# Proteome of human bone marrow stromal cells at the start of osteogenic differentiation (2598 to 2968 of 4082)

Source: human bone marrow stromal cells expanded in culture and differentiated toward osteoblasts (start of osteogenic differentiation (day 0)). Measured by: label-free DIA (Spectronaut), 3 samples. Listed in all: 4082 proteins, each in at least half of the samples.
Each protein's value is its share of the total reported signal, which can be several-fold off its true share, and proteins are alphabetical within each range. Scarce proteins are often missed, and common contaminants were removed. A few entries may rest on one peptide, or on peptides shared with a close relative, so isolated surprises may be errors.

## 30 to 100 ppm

| Symbol | Accession | Name |
| --- | --- | --- |
| ABCB7 | O75027 | Iron-sulfur clusters transporter ABCB7, mitochondrial |
| ANKRD13A | Q8IZ07 | Ankyrin repeat domain-containing protein 13A |
| ANKRD44 | Q8N8A2 | Serine/threonine-protein phosphatase 6 regulatory ankyrin repeat subunit B |
| ANO6 | Q4KMQ2 | Anoctamin-6 |
| AOX1 | Q06278 | Aldehyde oxidase |
| APOL2 | J3KQL8 | Apolipoprotein L2 |
| ARHGAP22 | Q7Z5H3 | Rho GTPase-activating protein 22 |
| ASAP3 | Q8TDY4 | Arf-GAP with SH3 domain, ANK repeat and PH domain-containing protein 3 |
| ATG5 | Q9H1Y0 | Autophagy protein 5 |
| BLVRB | P30043 | Flavin reductase (NADPH) |
| BPGM | P07738 | Bisphosphoglycerate mutase |
| CBLB | Q13191 | E3 ubiquitin-protein ligase CBL-B |
| CDK1 | P06493 | Cyclin-dependent kinase 1 |
| CDK4 | P11802 | Cyclin-dependent kinase 4 |
| CIRBP | Q14011 | Cold-inducible RNA-binding protein |
| CLIP1 | P30622 | CAP-Gly domain-containing linker protein 1 |
| CLN5 | O75503 | Bis(monoacylglycero)phosphate synthase CLN5 |
| COG5 | Q9UP83 | Conserved oligomeric Golgi complex subunit 5 |
| COG8 | Q96MW5 | Conserved oligomeric Golgi complex subunit 8 |
| CPT2 | P23786 | Carnitine O-palmitoyltransferase 2, mitochondrial |
| CTTNBP2NL | Q9P2B4 | CTTNBP2 N-terminal-like protein |
| DCK | P27707 | Deoxycytidine kinase |
| DDX56 | Q9NY93 | Probable ATP-dependent RNA helicase DDX56 |
| DERA | Q9Y315 | Deoxyribose-phosphate aldolase |
| DHX57 | Q6P158 | Putative ATP-dependent RNA helicase DHX57 |
| DIS3 | Q9Y2L1 | Exosome complex exonuclease RRP44 |
| DPAGT1 | Q9H3H5 | UDP-N-acetylglucosamine--dolichyl-phosphate N-acetylglucosaminephosphotransferase |
| EBNA1BP2 | Q99848 | Probable rRNA-processing protein EBP2 |
| ECHDC1 | Q9NTX5 | Ethylmalonyl-CoA decarboxylase |
| EDEM3 | Q9BZQ6 | ER degradation-enhancing alpha-mannosidase-like protein 3 |
| EIF2AK4 | Q9P2K8 | eIF-2-alpha kinase GCN2 |
| EIF2D | P41214 | Eukaryotic translation initiation factor 2D |
| ENOPH1 | Q9UHY7 | Enolase-phosphatase E1 |
| EPS15 | P42566 | Epidermal growth factor receptor substrate 15 |
| EXOG | Q9Y2C4 | Nuclease EXOG, mitochondrial |
| EXTL2 | Q9UBQ6 | Exostosin-like 2 |
| FAM120B | Q96EK7 | Constitutive coactivator of peroxisome proliferator-activated receptor gamma |
| FGF2 | P09038 | Fibroblast growth factor 2 |
| FIP1L1 | Q6UN15 | Pre-mRNA 3'-end-processing factor FIP1 |
| FIS1 | Q9Y3D6 | Mitochondrial fission 1 protein |
| FKBP15 | Q5T1M5 | FK506-binding protein 15 |
| FNDC3A | Q9Y2H6 | Fibronectin type-III domain-containing protein 3A |
| FZD7 | O75084 | Frizzled-7 |
| GALNS | P34059 | N-acetylgalactosamine-6-sulfatase |
| GCLC | P48506 | Glutamate--cysteine ligase catalytic subunit |
| GLMP | Q8WWB7 | Glycosylated lysosomal membrane protein |
| GPN1 | Q9HCN4 | GPN-loop GTPase 1 |
| HSPB6 | O14558 | Heat shock protein beta-6 |
| HTATIP2 | Q9BUP3 | Protein HTATIP2 |
| IKBKB | O14920 | Inhibitor of nuclear factor kappa-B kinase subunit beta |
| KDSR | Q06136 | 3-ketodihydrosphingosine reductase |
| KRR1 | Q13601 | KRR1 small subunit processome component homolog |
| LARP7 | Q4G0J3 | La-related protein 7 |
| LAS1L | Q9Y4W2 | Ribosomal biogenesis protein LAS1L |
| LMF1 | Q96S06 | Lipase maturation factor 1 |
| LRP10 | Q7Z4F1 | Low-density lipoprotein receptor-related protein 10 |
| LRRC8A | Q8IWT6 | Volume-regulated anion channel subunit LRRC8A |
| LRSAM1 | Q6UWE0 | E3 ubiquitin-protein ligase LRSAM1 |
| LUZP1 | Q86V48 | Leucine zipper protein 1 |
| MAN2A1 | Q16706 | Alpha-mannosidase 2 |
| MANBA | O00462 | Beta-mannosidase |
| MAP2K4 | P45985 | Dual specificity mitogen-activated protein kinase kinase 4 |
| MFN1 | Q8IWA4 | Mitofusin-1 |
| MRPS17 | Q9Y2R5 | Small ribosomal subunit protein uS17m |
| MRPS2 | Q9Y399 | Small ribosomal subunit protein uS2m |
| MTMR6 | Q9Y217 | Phosphatidylinositol-3,5-bisphosphate 3-phosphatase MTMR6 |
| MTPN | P58546 | Myotrophin |
| NAV1 | Q8NEY1 | Neuron navigator 1 |
| NEDD4 | P46934 | E3 ubiquitin-protein ligase NEDD4 |
| NEGR1 | Q7Z3B1 | Neuronal growth regulator 1 |
| NF2 | P35240 | Merlin |
| NFKB1 | P19838 | Nuclear factor NF-kappa-B p105 subunit |
| NMD3 | Q96D46 | 60S ribosomal export protein NMD3 |
| NOTCH2 | Q04721 | Neurogenic locus notch homolog protein 2 |
| NRP2 | O60462 | Neuropilin-2 |
| NUDT4 | Q9NZJ9 | Diphosphoinositol polyphosphate phosphohydrolase 2 |
| NUP214 | P35658 | Nuclear pore complex protein Nup214 |
| OCRL | Q01968 | Inositol polyphosphate 5-phosphatase OCRL |
| OGFR | Q9NZT2 | Opioid growth factor receptor |
| OPTN | Q96CV9 | Optineurin |
| P4HA3 | Q7Z4N8 | Prolyl 4-hydroxylase subunit alpha-3 |
| PAM | P19021 | Peptidyl-glycine alpha-amidating monooxygenase |
| PCYOX1L | Q8NBM8 | Prenylcysteine oxidase 1-like |
| PDCD11 | Q14690 | Protein RRP5 homolog |
| PDK1 | Q15118 | [Pyruvate dehydrogenase (acetyl-transferring)] kinase isozyme 1, mitochondrial |
| PDS5B | Q9NTI5 | Sister chromatid cohesion protein PDS5 homolog B |
| PHKB | Q93100 | Phosphorylase b kinase regulatory subunit beta |
| PIGG | Q5H8A4 | GPI ethanolamine phosphate transferase 2, catalytic subunit |
| PIP4P1 | Q86T03 | Type 1 phosphatidylinositol 4,5-bisphosphate 4-phosphatase |
| PLEKHO2 | Q8TD55 | Pleckstrin homology domain-containing family O member 2 |
| PPM1G | O15355 | Protein phosphatase 1G |
| PPP1CC | P36873 | Serine/threonine-protein phosphatase PP1-gamma catalytic subunit |
| PPP1R12C | Q9BZL4 | Protein phosphatase 1 regulatory subunit 12C |
| PREPL | Q4J6C6 | Prolyl endopeptidase-like |
| PTDSS2 | Q9BVG9 | Phosphatidylserine synthase 2 |
| PTK2 | Q05397 | Focal adhesion kinase 1 |
| PTPRM | P28827 | Receptor-type tyrosine-protein phosphatase mu |
| PTRH2 | Q9Y3E5 | Peptidyl-tRNA hydrolase 2, mitochondrial |
| RAB8B | Q92930 | Ras-related protein Rab-8B |
| RASA3 | Q14644 | Ras GTPase-activating protein 3 |
| RFC4 | P35249 | Replication factor C subunit 4 |
| RHOG | P84095 | Rho-related GTP-binding protein RhoG |
| RPA3 | P35244 | Replication protein A 14 kDa subunit |
| RPLP1 | P05386 | Large ribosomal subunit protein P1 |
| RUSF1 | Q96GQ5 | RUS family member 1 |
| SART1 | O43290 | U4/U6.U5 tri-snRNP-associated protein 1 |
| SCAMP2 | O15127 | Secretory carrier-associated membrane protein 2 |
| SEH1L | Q96EE3 | Nucleoporin SEH1 |
| SLC27A1 | Q6PCB7 | Long-chain fatty acid transport protein 1 |
| SLC27A4 | Q6P1M0 | Long-chain fatty acid transport protein 4 |
| SLC33A1 | O00400 | Acetyl-coenzyme A transporter 1 |
| SLC7A1 | P30825 | High affinity cationic amino acid transporter 1 |
| SMARCA4 | P51532 | SWI/SNF-related matrix-associated actin-dependent regulator of chromatin subfamily A member 4 |
| SMARCC2 | Q8TAQ2 | SWI/SNF complex subunit SMARCC2 |
| SMC4 | Q9NTJ3 | Structural maintenance of chromosomes protein 4 |
| SNAP29 | O95721 | Synaptosomal-associated protein 29 |
| SNRPB2 | P08579 | U2 small nuclear ribonucleoprotein B'' |
| SNRPE | P62304 | Small nuclear ribonucleoprotein E |
| SNU13 | P55769 | NHP2-like protein 1 |
| SRPK2 | P78362 | SRSF protein kinase 2 |
| SUN1 | O94901 | SUN domain-containing protein 1 |
| SUPT6H | Q7KZ85 | Transcription elongation factor SPT6 |
| SVIL | O95425 | Supervillin |
| SYNM | O15061 | Synemin |
| TBC1D17 | Q9HA65 | TBC1 domain family member 17 |
| TBCA | O75347 | Tubulin-specific chaperone A |
| TBL3 | Q12788 | Transducin beta-like protein 3 |
| TEX264 | Q9Y6I9 | Testis-expressed protein 264 |
| TFCP2 | Q12800 | Alpha-globin transcription factor CP2 |
| TMEM230 | Q96A57 | Transmembrane protein 230 |
| TMEM30A | Q9NV96 | Cell cycle control protein 50A |
| TMTC3 | Q6ZXV5 | Protein O-mannosyl-transferase TMTC3 |
| TMX2 | Q9Y320 | Thioredoxin-related transmembrane protein 2 |
| TOR1A | O14656 | Torsin-1A |
| TRAPPC5 | Q8IUR0 | Trafficking protein particle complex subunit 5 |
| TRIP10 | Q15642 | Cdc42-interacting protein 4 |
| TUBGCP3 | Q96CW5 | Gamma-tubulin complex component 3 |
| UQCR10 | Q9UDW1 | Cytochrome b-c1 complex subunit 9 |
| USP7 | Q93009 | Ubiquitin carboxyl-terminal hydrolase 7 |
| VPS26B | Q4G0F5 | Vacuolar protein sorting-associated protein 26B |
| WDR13 | Q9H1Z4 | WD repeat-containing protein 13 |

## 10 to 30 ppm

| Symbol | Accession | Protein name |
| --- | --- | --- |
| AAAS | Q9NRG9 | Aladin |
| AAMP | Q13685 | Angio-associated migratory cell protein |
| AARS2 | Q5JTZ9 | Alanine--tRNA ligase, mitochondrial |
| ABCC4 | O15439 | ATP-binding cassette sub-family C member 4 |
| ABR | Q12979 | Active breakpoint cluster region-related protein |
| ACSF2 | Q96CM8 | Medium-chain acyl-CoA ligase ACSF2, mitochondrial |
| ADAM9 | Q13443 | Disintegrin and metalloproteinase domain-containing protein 9 |
| ADGRE5 | P48960 | Adhesion G protein-coupled receptor E5 |
| AFG2A | Q8NB90 | ATPase family gene 2 protein homolog A |
| AKAP9 | Q99996 | A-kinase anchor protein 9 |
| ANKZF1 | Q9H8Y5 | tRNA endonuclease ANKZF1 |
| ANP32E | Q9BTT0 | Acidic leucine-rich nuclear phosphoprotein 32 family member E |
| ARAP1 | Q96P48 | Arf-GAP with Rho-GAP domain, ANK repeat and PH domain-containing protein 1 |
| ARFGEF2 | Q9Y6D5 | Brefeldin A-inhibited guanine nucleotide-exchange protein 2 |
| ARMC1 | Q9NVT9 | Armadillo repeat-containing protein 1 |
| ATG9A | Q7Z3C6 | Autophagy-related protein 9A |
| ATP11B | Q9Y2G3 | Phospholipid-transporting ATPase IF |
| b4dln1 | B4DLN1 | Mitochondrial dicarboxylate carrier |
| BAZ1B | Q9UIG0 | Tyrosine-protein kinase BAZ1B |
| BOP1 | Q14137 | Ribosome biogenesis protein BOP1 |
| C11orf54 | Q9H0W9 | Ester hydrolase C11orf54 |
| C1GALT1C1 | Q96EU7 | C1GALT1-specific chaperone 1 |
| CALHM5 | Q8N5C1 | Calcium homeostasis modulator protein 5 |
| CD81 | P60033 | CD81 antigen |
| CD9 | P21926 | CD9 antigen |
| CDC16 | Q13042 | Cell division cycle protein 16 homolog |
| CDC73 | Q6P1J9 | Parafibromin |
| CEBPZ | Q03701 | CCAAT/enhancer-binding protein zeta |
| CHMP2B | Q9UQN3 | Charged multivesicular body protein 2b |
| CHP1 | Q99653 | Calcineurin B homologous protein 1 |
| CHST14 | Q8NCH0 | Carbohydrate sulfotransferase 14 |
| CKB | P12277 | Creatine kinase B-type |
| CLASP2 | O75122 | CLIP-associating protein 2 |
| CNOT9 | Q92600 | CCR4-NOT transcription complex subunit 9 |
| COL16A1 | Q07092 | Collagen alpha-1(XVI) chain |
| COL2A1 | P02458 | Collagen alpha-1(II) chain |
| COL4A2 | P08572 | Collagen alpha-2(IV) chain |
| CSTF3 | Q12996 | Cleavage stimulation factor subunit 3 |
| CTBP2 | P56545 | C-terminal-binding protein 2 |
| CYB5B | O43169 | Cytochrome b5 type B |
| CYRIB | Q9NUQ9 | CYFIP-related Rac1 interactor B |
| DBR1 | Q9UK59 | Lariat debranching enzyme |
| DCLK1 | O15075 | Serine/threonine-protein kinase DCLK1 |
| DCXR | Q7Z4W1 | L-xylulose reductase |
| DDX24 | Q9GZR7 | ATP-dependent RNA helicase DDX24 |
| DDX47 | Q9H0S4 | Probable ATP-dependent RNA helicase DDX47 |
| DHX29 | Q7Z478 | ATP-dependent RNA helicase DHX29 |
| DNAJB12 | Q9NXW2 | DnaJ homolog subfamily B member 12 |
| DOCK1 | Q14185 | Dedicator of cytokinesis protein 1 |
| DPP4 | P27487 | Dipeptidyl peptidase 4 |
| DUT | P33316 | Deoxyuridine 5'-triphosphate nucleotidohydrolase, mitochondrial |
| EBP | Q15125 | 3-beta-hydroxysteroid-Delta(8),Delta(7)-isomerase |
| EDF1 | O60869 | Endothelial differentiation-related factor 1 |
| EFEMP1 | Q12805 | EGF-containing fibulin-like extracellular matrix protein 1 |
| EHHADH | Q08426 | Peroxisomal bifunctional enzyme |
| EIF1AY/EIF1AX | O14602 | Eukaryotic translation initiation factor 1A, Y-chromosomal |
| ELP5 | Q8TE02 | Elongator complex protein 5 |
| EPN1 | Q9Y6I3 | Epsin-1 |
| ERH | P84090 | Enhancer of rudimentary homolog |
| EXOSC9 | Q06265 | Exosome complex component RRP45 |
| FAM114A2 | Q9NRY5 | Protein FAM114A2 |
| FAM50A | Q14320 | Protein FAM50A |
| FBXL8 | Q96CD0 | F-box/LRR-repeat protein 8 |
| FCHO2 | Q0JRZ9 | F-BAR domain only protein 2 |
| FKBP7 | Q9Y680 | Peptidyl-prolyl cis-trans isomerase FKBP7 |
| FRYL | O94915 | Protein furry homolog-like |
| GEMIN5 | Q8TEQ6 | Gem-associated protein 5 |
| GLRX | P35754 | Glutaredoxin-1 |
| GLYR1 | Q49A26 | Cytokine-like nuclear factor N-PAC |
| GOLGA5 | Q8TBA6 | Golgin subfamily A member 5 |
| GOLPH3 | Q9H4A6 | Golgi phosphoprotein 3 |
| GPC1 | P35052 | Glypican-1 |
| GPC4 | O75487 | Glypican-4 |
| GPD1L | Q8N335 | Glycerol-3-phosphate dehydrogenase 1-like protein |
| GRIPAP1 | Q4V328 | GRIP1-associated protein 1 |
| GSK3A | P49840 | Glycogen synthase kinase-3 alpha |
| GTPBP1 | O00178 | GTP-binding protein 1 |
| HDGFL2 | Q7Z4V5 | Hepatoma-derived growth factor-related protein 2 |
| HDHD5 | Q9BXW7 | Haloacid dehalogenase-like hydrolase domain-containing 5 |
| HEATR5A | Q86XA9 | HEAT repeat-containing protein 5A |
| HGSNAT | Q68CP4 | Heparan-alpha-glucosaminide N-acetyltransferase |
| HMGB2 | P26583 | High mobility group protein B2 |
| HMOX2 | P30519 | Heme oxygenase 2 |
| HNRNPLL | Q8WVV9 | Heterogeneous nuclear ribonucleoprotein L-like |
| HSD17B11 | Q8NBQ5 | Estradiol 17-beta-dehydrogenase 11 |
| IFT25 | Q9Y547 | Intraflagellar transport protein 25 homolog |
| IGFBP4 | P22692 | Insulin-like growth factor-binding protein 4 |
| IL6ST | P40189 | Interleukin-6 receptor subunit beta |
| IREB2 | P48200 | Iron-responsive element-binding protein 2 |
| IRF2BP2 | Q7Z5L9 | Interferon regulatory factor 2-binding protein 2 |
| IRF2BPL | Q9H1B7 | Probable E3 ubiquitin-protein ligase IRF2BPL |
| ISLR | O14498 | Immunoglobulin superfamily containing leucine-rich repeat protein |
| ITFG1 | Q8TB96 | T-cell immunomodulatory protein |
| ITM2C | Q9NQX7 | Integral membrane protein 2C |
| JUP | P14923 | Junction plakoglobin |
| KEAP1 | Q14145 | Kelch-like ECH-associated protein 1 |
| KIRREL1 | Q96J84 | Kin of IRRE-like protein 1 |
| L3HYPDH | Q96EM0 | Trans-3-hydroxy-L-proline dehydratase |
| LEMD3 | Q9Y2U8 | Inner nuclear membrane protein Man1 |
| LEO1 | Q8WVC0 | RNA polymerase-associated protein LEO1 |
| LIG3 | P49916 | DNA ligase 3 |
| LOXL3 | P58215 | Lysyl oxidase homolog 3 |
| LPCAT1 | Q8NF37 | Lysophosphatidylcholine acyltransferase 1 |
| MAGOHB | Q96A72 | Protein mago nashi homolog 2 |
| MAP2K3 | P46734 | Dual specificity mitogen-activated protein kinase kinase 3 |
| MAP3K20 | Q9NYL2 | Mitogen-activated protein kinase kinase kinase 20 |
| MAPK7 | Q13164 | Mitogen-activated protein kinase 7 |
| MARK2 | Q7KZI7 | Serine/threonine-protein kinase MARK2 |
| MEDAG | Q5VYS4 | Mesenteric estrogen-dependent adipogenesis protein |
| MEST | Q5EB52 | Mesoderm-specific transcript homolog protein |
| METTL13 | Q8N6R0 | eEF1A lysine and N-terminal methyltransferase |
| MRI1 | Q9BV20 | Methylthioribose-1-phosphate isomerase |
| MRPL11 | Q9Y3B7 | Large ribosomal subunit protein uL11m |
| MRPL13 | Q9BYD1 | Large ribosomal subunit protein uL13m |
| MRPL44 | Q9H9J2 | Large ribosomal subunit protein mL44 |
| MRPS22 | P82650 | Small ribosomal subunit protein mS22 |
| MTX1 | Q13505 | Metaxin-1 |
| NAXE | Q8NCW5 | NAD(P)H-hydrate epimerase |
| NCKIPSD | Q9NZQ3 | NCK-interacting protein with SH3 domain |
| NECTIN2 | Q92692 | Nectin-2 |
| NFASC | O94856 | Neurofascin |
| NFKB2 | Q00653 | Nuclear factor NF-kappa-B p100 subunit |
| NFS1 | Q9Y697 | Cysteine desulfurase |
| NIFK | Q9BYG3 | MKI67 FHA domain-interacting nucleolar phosphoprotein |
| NIPSNAP3A | Q9UFN0 | Protein NipSnap homolog 3A |
| NLRX1 | Q86UT6 | NLR family member X1 |
| NUDCD2 | Q8WVJ2 | NudC domain-containing protein 2 |
| NUP188 | Q5SRE5 | Nucleoporin NUP188 |
| NUP43 | Q8NFH3 | Nucleoporin Nup43 |
| NUP85 | Q9BW27 | Nuclear pore complex protein Nup85 |
| OPA3 | Q9H6K4 | Optic atrophy 3 protein |
| OSBPL3 | Q9H4L5 | Oxysterol-binding protein-related protein 3 |
| OSBPL5 | Q9H0X9 | Oxysterol-binding protein-related protein 5 |
| OTUD7B | Q6GQQ9 | OTU domain-containing protein 7B |
| PAAF1 | Q9BRP4 | Proteasomal ATPase-associated factor 1 |
| PACS2 | Q86VP3 | Phosphofurin acidic cluster sorting protein 2 |
| PAPOLA | P51003 | Poly(A) polymerase alpha |
| PCID2 | Q5JVF3 | PCI domain-containing protein 2 |
| PDCL | Q13371 | Phosducin-like protein |
| PEX11B | O96011 | Peroxisomal membrane protein 11B |
| PGAM5 | Q96HS1 | Serine/threonine-protein phosphatase PGAM5, mitochondrial |
| PHLDA1 | Q8WV24 | Pleckstrin homology-like domain family A member 1 |
| PIK3CA | P42336 | Phosphatidylinositol 4,5-bisphosphate 3-kinase catalytic subunit alpha isoform |
| PLCG1 | P19174 | 1-phosphatidylinositol 4,5-bisphosphate phosphodiesterase gamma-1 |
| PLEKHA2 | Q9HB19 | Pleckstrin homology domain-containing family A member 2 |
| PLXNA4 | Q9HCM2 | Plexin-A4 |
| PPIP5K2 | O43314 | Inositol hexakisphosphate and diphosphoinositol-pentakisphosphate kinase 2 |
| PPP2R5B | Q15173 | Serine/threonine-protein phosphatase 2A 56 kDa regulatory subunit beta isoform |
| PPP6R2 | O75170 | Serine/threonine-protein phosphatase 6 regulatory subunit 2 |
| PRELP | P51888 | Prolargin |
| PRNP | P04156 | Major prion protein |
| PRRC2B | Q5JSZ5 | Protein PRRC2B |
| PTER | Q96BW5 | N-acetyltaurine hydrolase |
| PTGES2 | Q9H7Z7 | Prostaglandin E synthase 2 |
| PTP4A2 | Q12974 | Protein tyrosine phosphatase type IVA 2 |
| PTPN9 | P43378 | Tyrosine-protein phosphatase non-receptor type 9 |
| PTPRA | P18433 | Receptor-type tyrosine-protein phosphatase alpha |
| PUM1 | Q14671 | Pumilio homolog 1 |
| PXK | Q7Z7A4 | PX domain-containing protein kinase-like protein |
| QPCTL | Q9NXS2 | Glutaminyl-peptide cyclotransferase-like protein |
| RAB22A | Q9UL26 | Ras-related protein Rab-22A |
| RAB4B | P61018 | Ras-related protein Rab-4B |
| RABGAP1L | Q5R372 | Rab GTPase-activating protein 1-like |
| RABGGTA | Q92696 | Geranylgeranyl transferase type-2 subunit alpha |
| RABIF | P47224 | Guanine nucleotide exchange factor MSS4 |
| RBBP9 | O75884 | Serine hydrolase RBBP9 |
| RBFOX3 | A6NFN3 | RNA binding protein fox-1 homolog 3 |
| RHEB | Q15382 | GTP-binding protein Rheb |
| RIOK2 | Q9BVS4 | Serine/threonine-protein kinase RIO2 |
| RIOX1 | Q9H6W3 | Ribosomal oxygenase 1 |
| RMC1 | Q96DM3 | Regulator of MON1-CCZ1 complex |
| RMDN1 | Q96DB5 | Regulator of microtubule dynamics protein 1 |
| RRP9 | O43818 | U3 small nucleolar RNA-interacting protein 2 |
| RRS1 | Q15050 | Ribosome biogenesis regulatory protein homolog |
| SEPHS1 | P49903 | Selenide, water dikinase 1 |
| SESN2 | P58004 | Sestrin-2 |
| SGTB | Q96EQ0 | Small glutamine-rich tetratricopeptide repeat-containing protein beta |
| SHC1 | P29353 | SHC-transforming protein 1 |
| SLC5A3 | P53794 | Sodium/myo-inositol cotransporter |
| SON | P18583 | Protein SON |
| SORT1 | Q99523 | Sortilin |
| SPHK1 | Q9NYA1 | Sphingosine kinase 1 |
| SRP14 | P37108 | Signal recognition particle 14 kDa protein |
| SRSF9 | Q13242 | Serine/arginine-rich splicing factor 9 |
| SSR3 | Q9UNL2 | Translocon-associated protein subunit gamma |
| STAT5B | P51692 | Signal transducer and activator of transcription 5B |
| STK38L | Q9Y2H1 | Serine/threonine-protein kinase 38-like |
| STRN4 | Q9NRL3 | Striatin-4 |
| STX16 | O14662 | Syntaxin-16 |
| STX5 | Q13190 | Syntaxin-5 |
| STX8 | Q9UNK0 | Syntaxin-8 |
| SYMPK | Q92797 | Symplekin |
| SYNPO2 | Q9UMS6 | Synaptopodin-2 |
| TBCE | Q15813 | Tubulin-specific chaperone E |
| TEX10 | Q9NXF1 | Testis-expressed protein 10 |
| TGFBR2 | P37173 | TGF-beta receptor type-2 |
| TGFBRAP1 | Q8WUH2 | Transforming growth factor-beta receptor-associated protein 1 |
| THOC2 | Q8NI27 | THO complex subunit 2 |
| TMEM245 | Q9H330 | Transmembrane protein 245 |
| TMEM59 | Q9BXS4 | Transmembrane protein 59 |
| TMEM63A | O94886 | Mechanosensitive cation channel TMEM63A |
| TMUB1 | Q9BVT8 | Transmembrane and ubiquitin-like domain-containing protein 1 |
| TOX4 | O94842 | TOX high mobility group box family member 4 |
| TRIM16 | O95361 | Tripartite motif-containing protein 16 |
| TRIM56 | Q9BRZ2 | E3 ubiquitin-protein ligase TRIM56 |
| TRIP13 | Q15645 | Pachytene checkpoint protein 2 homolog |
| TRIP4 | Q15650 | Activating signal cointegrator 1 |
| TRNT1 | Q96Q11 | CCA tRNA nucleotidyltransferase 1, mitochondrial |
| TSFM | P43897 | Elongation factor Ts, mitochondrial |
| TTC9C | Q8N5M4 | Tetratricopeptide repeat protein 9C |
| UBA5 | Q9GZZ9 | Ubiquitin-like modifier-activating enzyme 5 |
| UBE2R2 | Q712K3 | Ubiquitin-conjugating enzyme E2 R2 |
| UBE3B | Q7Z3V4 | Ubiquitin-protein ligase E3B |
| UFC1 | Q9Y3C8 | Ubiquitin-fold modifier-conjugating enzyme 1 |
| UTP18 | Q9Y5J1 | U3 small nucleolar RNA-associated protein 18 homolog |
| UVRAG | Q9P2Y5 | UV radiation resistance-associated gene protein |
| VAMP3 | Q15836 | Vesicle-associated membrane protein 3 |
| VPS45 | Q9NRW7 | Vacuolar protein sorting-associated protein 45 |
| WDR11 | Q9BZH6 | WD repeat-containing protein 11 |
| WDR6 | Q9NNW5 | tRNA (34-2'-O)-methyltransferase regulator WDR6 |
| WDR82 | Q6UXN9 | WD repeat-containing protein 82 |
| XAB2 | Q9HCS7 | Pre-mRNA-splicing factor SYF1 |
| XPO4 | Q9C0E2 | Exportin-4 |
| XYLT2 | Q9H1B5 | Xylosyltransferase 2 |
| YAP1 | P46937 | Transcriptional coactivator YAP1 |
| YARS2 | Q9Y2Z4 | Tyrosine--tRNA ligase, mitochondrial |
| YLPM1 | P49750 | YLP motif-containing protein 1 |
| YTHDF2 | Q9Y5A9 | YTH domain-containing family protein 2 |
| ZC3H14 | Q6PJT7 | Zinc finger CCCH domain-containing protein 14 |
| ZFYVE1 | Q9HBF4 | Zinc finger FYVE domain-containing protein 1 |